SAOUHSC_02301, SigmaB regulation protein RsbU, putative in Staphylococcus aureus

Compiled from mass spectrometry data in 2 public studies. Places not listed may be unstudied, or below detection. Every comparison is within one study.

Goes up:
  A549 cell infection environment vs TSB medium — ciprofloxacin-resistant Staphylococcus aureus (strain NCTC 8325 background) — 1.7× (n=3)
  A549 cell infection environment vs TSB medium — ciprofloxacin-sensitive Staphylococcus aureus (strain NCTC 8325 background) — 1.9× (n=3)

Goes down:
  monensin-resistant mutant 2 vs susceptible parent strain — Staphylococcus aureus USA300 JE2 strains grown in Mueller-Hinton broth — 1.4× (n=2)
  monensin-resistant mutant 3 vs susceptible parent strain — Staphylococcus aureus USA300 JE2 strains grown in Mueller-Hinton broth — 1.5× (n=2)
  monensin-resistant mutant 4 vs susceptible parent strain — Staphylococcus aureus USA300 JE2 strains grown in Mueller-Hinton broth — 1.3× (n=2)